Rattus norvegicus Thromboxane-A synthase (Tbxas1)

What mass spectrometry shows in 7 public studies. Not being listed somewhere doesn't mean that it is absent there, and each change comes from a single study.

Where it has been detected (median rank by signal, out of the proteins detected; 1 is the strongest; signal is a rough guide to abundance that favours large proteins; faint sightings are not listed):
• NR8383 macrophages — rank 350 of 1300 (1 study)
• NR8383 cells — rank 840 of 3700 (2 studies, 350 to 1300)
• biotube graft — rank 820 of 1600 (1 study)
• blood — rank 800 of 1400 (1 study)
• INS-1E cells — rank 6500 of 10000 (1 study)

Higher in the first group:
• NHE6 knockout vs wild type, in hippocampus of 8.5-month-old male rats: 1.4-fold (n=7)